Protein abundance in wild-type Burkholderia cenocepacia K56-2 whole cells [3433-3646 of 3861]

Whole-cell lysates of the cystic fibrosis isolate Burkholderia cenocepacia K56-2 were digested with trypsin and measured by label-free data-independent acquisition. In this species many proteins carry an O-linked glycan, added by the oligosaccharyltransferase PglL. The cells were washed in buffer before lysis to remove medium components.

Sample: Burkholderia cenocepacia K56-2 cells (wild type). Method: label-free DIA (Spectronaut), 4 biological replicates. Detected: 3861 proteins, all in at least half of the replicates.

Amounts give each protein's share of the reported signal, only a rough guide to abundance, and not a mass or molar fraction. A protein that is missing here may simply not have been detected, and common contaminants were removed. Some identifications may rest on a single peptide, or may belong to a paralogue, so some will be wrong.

{"gene or accession": "B4E8X5", "protein": "FR47-like protein", "amount (ppm)": 4.1, "detected in": "4/4"}
{"gene or accession": "B4EJH8", "protein": "receptor family ligand-binding region", "amount (ppm)": 4.1, "detected in": "4/4"}
{"gene or accession": "B4E571", "protein": "GMC oxidoreductase", "amount (ppm)": 4.1, "detected in": "3/4"}
{"gene or accession": "B4EES8", "protein": "PF09995 family protein", "amount (ppm)": 4, "detected in": "4/4"}
{"gene or accession": "B4E799", "protein": "general secretion pathway protein F", "amount (ppm)": 4, "detected in": "2/4"}
{"gene or accession": "BCAM0343", "protein": "Putative redoxin", "amount (ppm)": 4, "detected in": "3/4"}
{"gene or accession": "B4EES9", "protein": "putative ParB-like nuclease", "amount (ppm)": 4, "detected in": "4/4"}
{"gene or accession": "B4EAM8", "protein": "peptidase, M48 family", "amount (ppm)": 4, "detected in": "4/4"}
{"gene or accession": "B4EFQ2", "protein": "Hypothetical phage protein", "amount (ppm)": 4, "detected in": "4/4"}
{"gene or accession": "B4EH44", "protein": "DnaJ domain protein", "amount (ppm)": 4, "detected in": "4/4"}
{"gene or accession": "kduI", "protein": "4-deoxy-L-threo-5-hexosulose-uronate ketol-isomerase", "amount (ppm)": 4, "detected in": "4/4"}
{"gene or accession": "B4EGS9", "protein": "molybdopterin oxidoreductase", "amount (ppm)": 4, "detected in": "4/4"}
{"gene or accession": "B4EPL9", "protein": "dihydrodipicolinate synthetase family protein", "amount (ppm)": 4, "detected in": "3/4"}
{"gene or accession": "B4E8N1", "protein": "lipoprotein, PF05643 family", "amount (ppm)": 4, "detected in": "4/4"}
{"gene or accession": "B4EH94", "protein": "beta-hydroxylase, aspartyl/asparaginyl family", "amount (ppm)": 4, "detected in": "4/4"}
{"gene or accession": "B4EAV4", "protein": "AMP-binding enzyme domain protein", "amount (ppm)": 4, "detected in": "4/4"}
{"gene or accession": "B4EQ27", "protein": "transporter, dicarboxylate/amino acid:cation Na+/H+ symporter family protein", "amount (ppm)": 4, "detected in": "4/4"}
{"gene or accession": "B4EF12", "protein": "ethanolamine ammonia-lyase, large subunit", "amount (ppm)": 4, "detected in": "4/4"}
{"gene or accession": "B4E9N9", "protein": "phospholipase, patatin family", "amount (ppm)": 4, "detected in": "4/4"}
{"gene or accession": "B4EIU4", "protein": "oxidoreductase, aldo/keto reductase family protein", "amount (ppm)": 3.9, "detected in": "4/4"}
{"gene or accession": "B4EBZ0", "protein": "O-antigen polymerase family protein", "amount (ppm)": 3.9, "detected in": "4/4"}
{"gene or accession": "B4EQ89", "protein": "periplasmic binding protein and sugar binding domain of the LacI family protein", "amount (ppm)": 3.9, "detected in": "4/4"}
{"gene or accession": "xylB", "protein": "Xylulose kinase", "amount (ppm)": 3.9, "detected in": "4/4"}
{"gene or accession": "B4EFW8", "protein": "cell division protein FtsA", "amount (ppm)": 3.9, "detected in": "4/4"}
{"gene or accession": "B4E8H0", "protein": "permease, YjgP/YjgQ family", "amount (ppm)": 3.9, "detected in": "4/4"}
{"gene or accession": "B4EDA0", "protein": "cell division protein FtsB", "amount (ppm)": 3.9, "detected in": "4/4"}
{"gene or accession": "B4ECD0", "protein": "urease accessory protein UreG", "amount (ppm)": 3.9, "detected in": "4/4"}
{"gene or accession": "B4E973", "protein": "Na+/H+ antiporter", "amount (ppm)": 3.9, "detected in": "4/4"}
{"gene or accession": "B4EEK2", "protein": "Lactonase, 7-bladed beta-propeller", "amount (ppm)": 3.9, "detected in": "4/4"}
{"gene or accession": "B4EJ01", "protein": "LysR substrate binding domain protein", "amount (ppm)": 3.9, "detected in": "4/4"}
{"gene or accession": "BCAM1713", "protein": "Putative ionic antiporter", "amount (ppm)": 3.9, "detected in": "4/4"}
{"gene or accession": "BCAL0497", "protein": "Two-component regulatory system, sensor kinase protein", "amount (ppm)": 3.9, "detected in": "4/4"}
{"gene or accession": "B4EPR9", "protein": "DUF4034 domain-containing protein", "amount (ppm)": 3.9, "detected in": "4/4"}
{"gene or accession": "B4EIU9", "protein": "amidase, hydantoinase/carbamoylase family", "amount (ppm)": 3.9, "detected in": "4/4"}
{"gene or accession": 443603065, "protein": "cation diffusion facilitator family transporter, partial", "amount (ppm)": 3.8, "detected in": "4/4"}
{"gene or accession": "B4EIF5", "protein": "ABC transporter, solute-binding protein", "amount (ppm)": 3.8, "detected in": "4/4"}
{"gene or accession": "B4EP23", "protein": "putative lipoprotein", "amount (ppm)": 3.8, "detected in": "3/4"}
{"gene or accession": "B4EPJ3", "protein": "Uncharacterized protein", "amount (ppm)": 3.8, "detected in": "4/4"}
{"gene or accession": "B4EDJ7", "protein": "glycosyltransferase, group 1 family protein", "amount (ppm)": 3.8, "detected in": "4/4"}
{"gene or accession": "B4EID8", "protein": "penicillin-binding protein, transpeptidase domain protein", "amount (ppm)": 3.8, "detected in": "4/4"}
{"gene or accession": "B4EKQ8", "protein": "Membrane protein", "amount (ppm)": 3.8, "detected in": "4/4"}
{"gene or accession": "B4E7G0", "protein": "ABC transporter, substrate-binding protein, family 3", "amount (ppm)": 3.8, "detected in": "4/4"}
{"gene or accession": "B4EHS8", "protein": "glycosyl hydrolase, family 31", "amount (ppm)": 3.8, "detected in": "4/4"}
{"gene or accession": "B4EL26", "protein": "MarR family protein", "amount (ppm)": 3.7, "detected in": "4/4"}
{"gene or accession": "B4E8V0", "protein": "fimbrial usher protein", "amount (ppm)": 3.7, "detected in": "4/4"}
{"gene or accession": "B4ECU0", "protein": "Exported protein", "amount (ppm)": 3.7, "detected in": "4/4"}
{"gene or accession": "B4EAD3", "protein": "Exported protein", "amount (ppm)": 3.7, "detected in": "4/4"}
{"gene or accession": "B4E8U9", "protein": "type-1 fimbrial protein, A chain", "amount (ppm)": 3.7, "detected in": "3/4"}
{"gene or accession": "B4EC40", "protein": "LysR substrate binding domain protein, partial", "amount (ppm)": 3.7, "detected in": "4/4"}
{"gene or accession": "B4EJV2", "protein": "MoaF-like domain-containing protein", "amount (ppm)": 3.7, "detected in": "4/4"}
{"gene or accession": "B4EJJ1", "protein": "Uncharacterized protein", "amount (ppm)": 3.7, "detected in": "3/4"}
{"gene or accession": "B4EAK9", "protein": "DNA-binding helix-turn-helix protein", "amount (ppm)": 3.7, "detected in": "4/4"}
{"gene or accession": "B4E8T9", "protein": "MFS transporter, metabolite:H+ symporter (MHS) family protein", "amount (ppm)": 3.6, "detected in": "4/4"}
{"gene or accession": "B4EM39", "protein": "nodulation protein S NodS", "amount (ppm)": 3.6, "detected in": "4/4"}
{"gene or accession": "B4EHI2", "protein": "formaldehyde dehydrogenase, glutathione-independent", "amount (ppm)": 3.6, "detected in": "4/4"}
{"gene or accession": "BCAL3167", "protein": "Putative exported protein", "amount (ppm)": 3.6, "detected in": "4/4"}
{"gene or accession": "B4E579", "protein": "branched-chain amino acid ABC transporter, permease protein", "amount (ppm)": 3.6, "detected in": "3/4"}
{"gene or accession": 443595490, "protein": "transcriptional regulator, MerR family", "amount (ppm)": 3.6, "detected in": "4/4"}
{"gene or accession": "B4EL31", "protein": "receptor family ligand-binding region", "amount (ppm)": 3.6, "detected in": "4/4"}
{"gene or accession": "B4EPT7", "protein": "carboxymuconolactone decarboxylase family protein", "amount (ppm)": 3.6, "detected in": "4/4"}
{"gene or accession": "B4EGN1", "protein": "LysR substrate binding domain protein", "amount (ppm)": 3.6, "detected in": "4/4"}
{"gene or accession": "B4EK61", "protein": "MarR family protein", "amount (ppm)": 3.6, "detected in": "4/4"}
{"gene or accession": "B4EL13", "protein": "ornithine cyclodeaminase/mu-crystallin family protein", "amount (ppm)": 3.6, "detected in": "4/4"}
{"gene or accession": "B4ENF9", "protein": "Uncharacterized protein", "amount (ppm)": 3.5, "detected in": "3/4"}
{"gene or accession": "B4E838", "protein": "transcriptional regulator, TetR family", "amount (ppm)": 3.5, "detected in": "4/4"}
{"gene or accession": "B4E9F2", "protein": "cyclic nucleotide-binding domain protein", "amount (ppm)": 3.5, "detected in": "4/4"}
{"gene or accession": "priA", "protein": "Primosomal protein N'", "amount (ppm)": 3.5, "detected in": "4/4"}
{"gene or accession": "B4EDV6", "protein": "putative membrane protein", "amount (ppm)": 3.5, "detected in": "4/4"}
{"gene or accession": "B4EPQ4", "protein": "aminotransferase, class III", "amount (ppm)": 3.5, "detected in": "4/4"}
{"gene or accession": "B4EHL0", "protein": "DNA-binding protein", "amount (ppm)": 3.5, "detected in": "2/4"}
{"gene or accession": "B4EPU5", "protein": "metallo-beta-lactamase domain protein", "amount (ppm)": 3.5, "detected in": "4/4"}
{"gene or accession": "B4E6I5", "protein": "methyltransferase domain protein", "amount (ppm)": 3.5, "detected in": "4/4"}
{"gene or accession": "B4ELF8", "protein": "CblD-like pilus biogenesis initiator", "amount (ppm)": 3.5, "detected in": "4/4"}
{"gene or accession": "B4E9M4", "protein": "ABC transporter, ATP-binding protein", "amount (ppm)": 3.4, "detected in": "3/4"}
{"gene or accession": "B4E846", "protein": "ABC transporter, ATP-binding protein", "amount (ppm)": 3.4, "detected in": "3/4"}
{"gene or accession": "BCAM1284", "protein": "Putative methyltransferase", "amount (ppm)": 3.4, "detected in": "4/4"}
{"gene or accession": "B4EEC5", "protein": "PF11170 family protein", "amount (ppm)": 3.4, "detected in": "4/4"}
{"gene or accession": 443601822, "protein": "amidohydrolase", "amount (ppm)": 3.4, "detected in": "4/4"}
{"gene or accession": "B4EHQ8", "protein": "GHKL domain protein, partial", "amount (ppm)": 3.4, "detected in": "4/4"}
{"gene or accession": "lifO", "protein": "Lipase chaperone", "amount (ppm)": 3.4, "detected in": "4/4"}
{"gene or accession": "BCAM1703", "protein": "Putative acetyltransferase", "amount (ppm)": 3.4, "detected in": "4/4"}
{"gene or accession": "B4E8I6", "protein": "transporter, major facilitator family protein", "amount (ppm)": 3.4, "detected in": "3/4"}
{"gene or accession": "B4E5J5", "protein": "Uncharacterized protein", "amount (ppm)": 3.4, "detected in": "4/4"}
{"gene or accession": "BCAM0475", "protein": "Uncharacterized protein", "amount (ppm)": 3.4, "detected in": "4/4"}
{"gene or accession": "B4ED61", "protein": "GHKL domain protein", "amount (ppm)": 3.4, "detected in": "2/4"}
{"gene or accession": "B4EKR5", "protein": "LysR substrate binding domain protein", "amount (ppm)": 3.4, "detected in": "4/4"}
{"gene or accession": "BCAL0142", "protein": "Putative flagellar biosynthesis protein", "amount (ppm)": 3.4, "detected in": "4/4"}
{"gene or accession": "B4EQC9", "protein": "aminotransferase, class III", "amount (ppm)": 3.4, "detected in": "4/4"}
{"gene or accession": "B4EHS3", "protein": "Ser/Thr phosphatase family protein", "amount (ppm)": 3.3, "detected in": "4/4"}
{"gene or accession": "B4E8W6", "protein": "LysR substrate binding domain protein", "amount (ppm)": 3.3, "detected in": "4/4"}
{"gene or accession": "B4EJ41", "protein": "histidine phosphatase superfamily (branch 1)", "amount (ppm)": 3.3, "detected in": "4/4"}
{"gene or accession": "B4E653", "protein": "class II aldolase/adducin N-terminal domain protein", "amount (ppm)": 3.3, "detected in": "4/4"}
{"gene or accession": "B4EJC0", "protein": "cyn operon transcriptional activator CynR", "amount (ppm)": 3.3, "detected in": "4/4"}
{"gene or accession": "B4EKR2", "protein": "Ser/Thr phosphatase family protein", "amount (ppm)": 3.3, "detected in": "4/4"}
{"gene or accession": "B4EKI2", "protein": "amidase", "amount (ppm)": 3.3, "detected in": "4/4"}
{"gene or accession": "B4EB56", "protein": "KilA-N domain protein", "amount (ppm)": 3.3, "detected in": "4/4"}
{"gene or accession": "BCAM1949", "protein": "Short chain dehydrogenase", "amount (ppm)": 3.3, "detected in": "4/4"}
{"gene or accession": "B4EH34", "protein": "LysR substrate binding domain protein", "amount (ppm)": 3.3, "detected in": "4/4"}
{"gene or accession": "B4EDR8", "protein": "PF06187 family protein", "amount (ppm)": 3.3, "detected in": "4/4"}
{"gene or accession": "B4EMK0", "protein": "arabinose-binding domain of AraC transcription regulator, N-terminal domain protein", "amount (ppm)": 3.3, "detected in": "4/4"}
{"gene or accession": "BCAM0337", "protein": "Uncharacterized protein", "amount (ppm)": 3.2, "detected in": "3/4"}
{"gene or accession": "B4ELZ4", "protein": "FCD domain protein", "amount (ppm)": 3.2, "detected in": "4/4"}
{"gene or accession": "B4E9S7", "protein": "putative lipoprotein", "amount (ppm)": 3.2, "detected in": "4/4"}
{"gene or accession": "B4E8A3", "protein": "phage Mu protein F-like protein", "amount (ppm)": 3.2, "detected in": "4/4"}
{"gene or accession": "B4EEB7", "protein": "efflux transporter, RND family, MFP subunit", "amount (ppm)": 3.2, "detected in": "4/4"}
{"gene or accession": "BCAM1722", "protein": "LysR family regulatory protein", "amount (ppm)": 3.2, "detected in": "4/4"}
{"gene or accession": "B4EKY5", "protein": "citrate transporter", "amount (ppm)": 3.2, "detected in": "4/4"}
{"gene or accession": "B4EJI5", "protein": "PAS domain S-box protein", "amount (ppm)": 3.2, "detected in": "4/4"}
{"gene or accession": "B4EIT2", "protein": "LysR substrate binding domain protein", "amount (ppm)": 3.2, "detected in": "3/4"}
{"gene or accession": "B4EHV5", "protein": "aliphatic amidase", "amount (ppm)": 3.2, "detected in": "4/4"}
{"gene or accession": "B4E659", "protein": "peptidase, S9A/B/C family, catalytic domain protein", "amount (ppm)": 3.2, "detected in": "4/4"}
{"gene or accession": "B4EL60", "protein": "response regulator receiver domain protein", "amount (ppm)": 3.2, "detected in": "3/4"}
{"gene or accession": "B4ELB6", "protein": "transglycosylase, partial", "amount (ppm)": 3.2, "detected in": "4/4"}
{"gene or accession": "B4E6L6", "protein": "sigma-70 region 2", "amount (ppm)": 3.2, "detected in": "4/4"}
{"gene or accession": "B4E5H9", "protein": "phage-like baseplate assembly protein", "amount (ppm)": 3.2, "detected in": "4/4"}
{"gene or accession": "B4EAP7", "protein": "cytochrome d ubiquinol oxidase, subunit II", "amount (ppm)": 3.2, "detected in": "4/4"}
{"gene or accession": "B4EJ97", "protein": "LysR substrate binding domain protein", "amount (ppm)": 3.2, "detected in": "4/4"}
{"gene or accession": "B4EFZ4", "protein": "PF10616 family protein", "amount (ppm)": 3.2, "detected in": "4/4"}
{"gene or accession": "B4ELL6", "protein": "ABC transporter, solute-binding protein", "amount (ppm)": 3.1, "detected in": "3/4"}
{"gene or accession": "B4EDL6", "protein": "Nucleotidyltransferase", "amount (ppm)": 3.1, "detected in": "3/4"}
{"gene or accession": "B4E6Z4", "protein": "AP endonuclease, family 2", "amount (ppm)": 3.1, "detected in": "4/4"}
{"gene or accession": "B4EKA3", "protein": "LysR substrate binding domain protein", "amount (ppm)": 3.1, "detected in": "4/4"}
{"gene or accession": "B4EEX4", "protein": "gluconate 5-dehydrogenase", "amount (ppm)": 3.1, "detected in": "4/4"}
{"gene or accession": "B4EGT0", "protein": "4Fe-4S dicluster domain protein", "amount (ppm)": 3.1, "detected in": "4/4"}
{"gene or accession": "B4EGX0", "protein": "phage-like baseplate assembly protein", "amount (ppm)": 3.1, "detected in": "4/4"}
{"gene or accession": "B4EDX9", "protein": "LysR substrate binding domain protein", "amount (ppm)": 3.1, "detected in": "4/4"}
{"gene or accession": "B4EHG3", "protein": "putative choline sulfate-utilization transcription factor", "amount (ppm)": 3.1, "detected in": "4/4"}
{"gene or accession": "B4EIB4", "protein": "ABC-2 family transporter protein", "amount (ppm)": 3.1, "detected in": "4/4"}
{"gene or accession": "B4E847", "protein": "ROK family protein", "amount (ppm)": 3.1, "detected in": "4/4"}
{"gene or accession": "B4E9Z2", "protein": "ABC transporter, solute-binding protein, partial", "amount (ppm)": 3.1, "detected in": "4/4"}
{"gene or accession": "BCAL1248", "protein": "Putative phosphoribosyl transferase protein", "amount (ppm)": 3.1, "detected in": "4/4"}
{"gene or accession": "B4EF76", "protein": "catalase", "amount (ppm)": 3, "detected in": "4/4"}
{"gene or accession": "B4EA55", "protein": "nitrogen regulatory protein P-II", "amount (ppm)": 3, "detected in": "4/4"}
{"gene or accession": "B4EDF7", "protein": "glycosyltransferase, group 2 family protein", "amount (ppm)": 3, "detected in": "4/4"}
{"gene or accession": "B4EF94", "protein": "triacylglycerol lipase", "amount (ppm)": 3, "detected in": "4/4"}
{"gene or accession": "B4ED31", "protein": "FUSC-like inner membrane protein YccS", "amount (ppm)": 3, "detected in": "4/4"}
{"gene or accession": "B4EHG8", "protein": "Rieske [2Fe-2S] domain protein", "amount (ppm)": 3, "detected in": "4/4"}
{"gene or accession": "B4EH41", "protein": "KR domain protein, partial", "amount (ppm)": 3, "detected in": "4/4"}
{"gene or accession": "B4EPC8", "protein": "arabinose-binding domain of AraC transcription regulator, N-terminal domain protein", "amount (ppm)": 3, "detected in": "4/4"}
{"gene or accession": "B4EIY3", "protein": "transcriptional regulator, AsnC family", "amount (ppm)": 3, "detected in": "4/4"}
{"gene or accession": "B4EH66", "protein": "pyridine nucleotide-disulfide oxidoreductase", "amount (ppm)": 3, "detected in": "2/4"}
{"gene or accession": "B4E5U2", "protein": "monofunctional biosynthetic peptidoglycan transglycosylase", "amount (ppm)": 2.9, "detected in": "3/4"}
{"gene or accession": "B4EI22", "protein": "BNR/Asp-box repeat protein", "amount (ppm)": 2.9, "detected in": "4/4"}
{"gene or accession": "B4EIB5", "protein": "ABC-2 family transporter protein", "amount (ppm)": 2.9, "detected in": "4/4"}
{"gene or accession": "B4EPJ1", "protein": "Uncharacterized protein", "amount (ppm)": 2.9, "detected in": "4/4"}
{"gene or accession": "B4E6H9", "protein": "copper resistance protein D", "amount (ppm)": 2.9, "detected in": "3/4"}
{"gene or accession": "BCAM1720", "protein": "Putative D-isomer specific 2-hydroxyacid dehydrogenase", "amount (ppm)": 2.9, "detected in": "3/4"}
{"gene or accession": "B4EJJ8", "protein": "Exported protein", "amount (ppm)": 2.9, "detected in": "4/4"}
{"gene or accession": "B4EAU7", "protein": "DsbG domain protein", "amount (ppm)": 2.9, "detected in": "4/4"}
{"gene or accession": "B4EJ21", "protein": "ABC transporter, substrate-binding protein, family 3", "amount (ppm)": 2.9, "detected in": "4/4"}
{"gene or accession": "B4E861", "protein": "bacteriophage Mu Gp45 protein", "amount (ppm)": 2.9, "detected in": "4/4"}
{"gene or accession": "B4EF13", "protein": "ethanolamine ammonia-lyase, light subunit", "amount (ppm)": 2.9, "detected in": "3/4"}
{"gene or accession": "B4E9J3", "protein": "2-dehydropantoate 2-reductase", "amount (ppm)": 2.9, "detected in": "4/4"}
{"gene or accession": "B4EKY8", "protein": "acetyltransferase, GNAT family", "amount (ppm)": 2.9, "detected in": "4/4"}
{"gene or accession": "B4EDV2", "protein": "GHKL domain protein", "amount (ppm)": 2.9, "detected in": "4/4"}
{"gene or accession": "B4E875", "protein": "Hypothetical phage protein", "amount (ppm)": 2.9, "detected in": "3/4"}
{"gene or accession": "B4E679", "protein": "T6SS Phospholipase effector Tle1-like catalytic domain-containing protein", "amount (ppm)": 2.9, "detected in": "3/4"}
{"gene or accession": "adh", "protein": "2,3-butanediol dehydrogenase", "amount (ppm)": 2.9, "detected in": "2/4"}
{"gene or accession": "B4EKL1", "protein": "LysR substrate binding domain protein", "amount (ppm)": 2.9, "detected in": "4/4"}
{"gene or accession": "B4E8R5", "protein": "LysR substrate binding domain protein", "amount (ppm)": 2.9, "detected in": "4/4"}
{"gene or accession": "B4E704", "protein": "SIS domain protein", "amount (ppm)": 2.9, "detected in": "4/4"}
{"gene or accession": "B4ECM6", "protein": "phosphatidate cytidylyltransferase", "amount (ppm)": 2.9, "detected in": "4/4"}
{"gene or accession": "B4EJC5", "protein": "LysR substrate binding domain protein", "amount (ppm)": 2.9, "detected in": "4/4"}
{"gene or accession": "B4EGU3", "protein": "L-asparaginase, thermolabile", "amount (ppm)": 2.9, "detected in": "3/4"}
{"gene or accession": "B4ELH3", "protein": "phytanoyl-CoA dioxygenase PhyH", "amount (ppm)": 2.8, "detected in": "4/4"}
{"gene or accession": "B4E5J3", "protein": "transposase", "amount (ppm)": 2.8, "detected in": "2/4"}
{"gene or accession": "BCAL1291", "protein": "Putative membrane protein", "amount (ppm)": 2.8, "detected in": "4/4"}
{"gene or accession": "B4EE38", "protein": "site-specific recombinase", "amount (ppm)": 2.8, "detected in": "4/4"}
{"gene or accession": "B4ENZ4", "protein": "DUF2071 domain-containing protein", "amount (ppm)": 2.8, "detected in": "4/4"}
{"gene or accession": "B4E701", "protein": "inositol 2-dehydrogenase/D-chiro-inositol 3-dehydrogenase", "amount (ppm)": 2.8, "detected in": "2/4"}
{"gene or accession": "B4EBX5", "protein": "DNA-binding helix-turn-helix protein", "amount (ppm)": 2.8, "detected in": "4/4"}
{"gene or accession": "B4E863", "protein": "DNA circularization, N-terminal domain protein", "amount (ppm)": 2.8, "detected in": "4/4"}
{"gene or accession": "B4E9U3", "protein": "FR47-like protein", "amount (ppm)": 2.8, "detected in": "4/4"}
{"gene or accession": "B4EH80", "protein": "transporter, small conductance mechanosensitive ion channel MscS family protein", "amount (ppm)": 2.8, "detected in": "4/4"}
{"gene or accession": "mraY", "protein": "Phospho-N-acetylmuramoyl-pentapeptide-transferase", "amount (ppm)": 2.8, "detected in": "4/4"}
{"gene or accession": "B4EFF3", "protein": "Membrane protein", "amount (ppm)": 2.8, "detected in": "4/4"}
{"gene or accession": "B4EKZ2", "protein": "outer membrane porin, OprD family", "amount (ppm)": 2.8, "detected in": "4/4"}
{"gene or accession": "B4EEG1", "protein": "amidase, hydantoinase/carbamoylase family", "amount (ppm)": 2.8, "detected in": "4/4"}
{"gene or accession": "B4EQJ6", "protein": "conjugative relaxase domain protein", "amount (ppm)": 2.8, "detected in": "4/4"}
{"gene or accession": "B4EH09", "protein": "3-hydroxybutyryl-CoA dehydrogenase", "amount (ppm)": 2.8, "detected in": "4/4"}
{"gene or accession": "B4E8H1", "protein": "permease, YjgP/YjgQ family", "amount (ppm)": 2.8, "detected in": "4/4"}
{"gene or accession": "B4EF23", "protein": "addiction module toxin, RelE/StbE family", "amount (ppm)": 2.8, "detected in": "4/4"}
{"gene or accession": "B4E7W9", "protein": "Sel1 repeat protein", "amount (ppm)": 2.8, "detected in": "4/4"}
{"gene or accession": "B4EP89", "protein": "zinc-binding alcohol dehydrogenase family protein", "amount (ppm)": 2.8, "detected in": "4/4"}
{"gene or accession": "BCAM2737", "protein": "Putative glycosyl transferase", "amount (ppm)": 2.7, "detected in": "4/4"}
{"gene or accession": "B4E5X4", "protein": "Membrane protein", "amount (ppm)": 2.7, "detected in": "3/4"}
{"gene or accession": "B4E8A2", "protein": "Hypothetical phage protein", "amount (ppm)": 2.7, "detected in": "4/4"}
{"gene or accession": "B4EDA8", "protein": "lipoprotein releasing system, transmembrane protein, LolC/E family", "amount (ppm)": 2.7, "detected in": "4/4"}
{"gene or accession": 443602399, "protein": "allophanate hydrolase subunit 1", "amount (ppm)": 2.7, "detected in": "4/4"}
{"gene or accession": "B4EMK1", "protein": "pyridine nucleotide-disulfide oxidoreductase", "amount (ppm)": 2.7, "detected in": "4/4"}
{"gene or accession": "BceJ2315_55580", "protein": "4-hydroxy-2-oxovalerate aldolase 2", "amount (ppm)": 2.7, "detected in": "3/4"}
{"gene or accession": "BCAS0319", "protein": "Putative oxidoreductase", "amount (ppm)": 2.7, "detected in": "4/4"}
{"gene or accession": "B4E6D1", "protein": "O-antigen ligase", "amount (ppm)": 2.7, "detected in": "4/4"}
{"gene or accession": "B4EL07", "protein": "LysR substrate binding domain protein", "amount (ppm)": 2.7, "detected in": "4/4"}
{"gene or accession": "B4EEA8", "protein": "putative glucarate dehydratase", "amount (ppm)": 2.7, "detected in": "4/4"}
{"gene or accession": "B4EQ30", "protein": "response regulator receiver domain protein", "amount (ppm)": 2.7, "detected in": "4/4"}
{"gene or accession": "B4EMA8", "protein": "thiamine pyrophosphate enzyme, N-terminal TPP binding domain protein", "amount (ppm)": 2.7, "detected in": "4/4"}
{"gene or accession": "B4EGZ6", "protein": "periplasmic binding protein and sugar binding domain of the LacI family protein", "amount (ppm)": 2.7, "detected in": "3/4"}
{"gene or accession": "BCAL0494", "protein": "TetR family regulatory protein", "amount (ppm)": 2.7, "detected in": "3/4"}
{"gene or accession": "B4EE11", "protein": "FAD binding domain protein", "amount (ppm)": 2.7, "detected in": "3/4"}
{"gene or accession": "B4E9Y7", "protein": "AP endonuclease, family 2", "amount (ppm)": 2.7, "detected in": "2/4"}
{"gene or accession": "B4E9Y5", "protein": "transporter, major facilitator family protein", "amount (ppm)": 2.6, "detected in": "3/4"}
{"gene or accession": "B4E9T9", "protein": "putative lipoprotein", "amount (ppm)": 2.6, "detected in": "4/4"}
{"gene or accession": "B4EFC0", "protein": "PF07350 family protein", "amount (ppm)": 2.6, "detected in": "4/4"}
{"gene or accession": "B4EFK6", "protein": "colicin V production protein", "amount (ppm)": 2.6, "detected in": "4/4"}
{"gene or accession": "B4EFG6", "protein": "2Fe-2S iron-sulfur cluster-binding domain protein", "amount (ppm)": 2.6, "detected in": "4/4"}
{"gene or accession": "B4E586", "protein": "ATP synthase F0, I subunit", "amount (ppm)": 2.6, "detected in": "4/4"}
{"gene or accession": "BCAM1250", "protein": "Probable acetyl-CoA hydrolase/transferase", "amount (ppm)": 2.6, "detected in": "3/4"}
{"gene or accession": "B4E676", "protein": "phage-like baseplate assembly protein", "amount (ppm)": 2.6, "detected in": "4/4"}
{"gene or accession": "B4EAF0", "protein": "LysR substrate binding domain protein", "amount (ppm)": 2.6, "detected in": "4/4"}
{"gene or accession": "B4EMW0", "protein": "aminotransferase, class III", "amount (ppm)": 2.6, "detected in": "4/4"}
{"gene or accession": "B4EGH0", "protein": "cupin domain protein", "amount (ppm)": 2.5, "detected in": "4/4"}
{"gene or accession": "BCAL0152", "protein": "Major Facilitator Superfamily protein", "amount (ppm)": 2.5, "detected in": "3/4"}
{"gene or accession": "BCAL1293", "protein": "Type VI secretion system baseplate subunit TssF", "amount (ppm)": 2.5, "detected in": "4/4"}